## Sus scrofa SLC25A15 Solute carrier family 25 member 15

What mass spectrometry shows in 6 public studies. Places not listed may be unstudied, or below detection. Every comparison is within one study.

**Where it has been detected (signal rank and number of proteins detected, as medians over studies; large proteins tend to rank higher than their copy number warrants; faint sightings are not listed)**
* kidney; #400 of 3300 (1 study)
* liver; #800 of 3700 (2 studies, 650 to 950)
* anterior pituitary cells; #1800 of 6400 (1 study)
* pancreas; #2200 of 6000 (1 study)
* jejunum; #1800 of 3500 (1 study)
* duodenum; #2000 of 3500 (1 study)

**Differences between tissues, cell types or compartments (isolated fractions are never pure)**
* gastrointestinal mucus of adult pig; jejunum vs proximal colon: 1.3-fold higher (n=3)